Tc00.1047053510761.14 60S ribosomal protein L26, putative in Trypanosoma cruzi

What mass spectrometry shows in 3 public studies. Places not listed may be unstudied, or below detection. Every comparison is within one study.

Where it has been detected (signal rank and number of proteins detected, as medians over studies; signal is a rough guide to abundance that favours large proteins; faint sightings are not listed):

epimastigotes; #120 of 7500 (1 study)
cultured cells; #68 of 1900 (1 study)
amastigotes; #220 of 4700 (1 study)
cultured cells (Trypanosoma cruzi with Rattus norvegicus); #300 of 3100 (1 study)
trypomastigotes; #430 of 3400 (1 study)
cultured cells; #440 of 2600 (2 studies, 100 to 770)

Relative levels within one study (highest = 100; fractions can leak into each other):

epimastigotes 100, amastigotes 47, trypomastigotes 26

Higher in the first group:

amastigotes vs epimastigotes [Trypanosoma cruzi Sylvio X10 amastigotes purified from infected H9-C2 cardiomyocyte cultures vs Trypanosoma cruzi Sylvio X10 epimastigotes from axenic culture]: 2.6-fold (n=4)
cell-derived trypomastigotes vs epimastigotes [Trypanosoma cruzi Sylvio X10 cell culture-derived trypomastigotes from infected H9-C2 cardiomyocyte cultures vs Trypanosoma cruzi Sylvio X10 epimastigotes from axenic culture]: 6.9-fold (n=4)

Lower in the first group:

amastigote vs epimastigote stage [Trypanosoma cruzi CL Brener parasites]: 2.2-fold (n=8)